Title: STK25 non-specific serine/threonine protein kinase in Sus scrofa [A0A286ZVI3]

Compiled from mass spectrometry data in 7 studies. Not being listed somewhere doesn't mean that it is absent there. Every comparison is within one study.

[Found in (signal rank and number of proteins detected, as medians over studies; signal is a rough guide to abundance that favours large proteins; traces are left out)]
lung — #2700 of 6100 (1 study)
pancreas — #2900 of 6900 (1 study)
pancreatic ductal organoids — #3300 of 8300 (1 study)
proximal colon — #2200 of 3500 (1 study)
liver — #3400 of 5600 (1 study)
anterior pituitary cells — #3900 of 6400 (1 study)

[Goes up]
6 months vs 0 months old, small-body Lijiang pigs — longissimus dorsi muscle of small-body Lijiang pigs — 1.9× (n=3)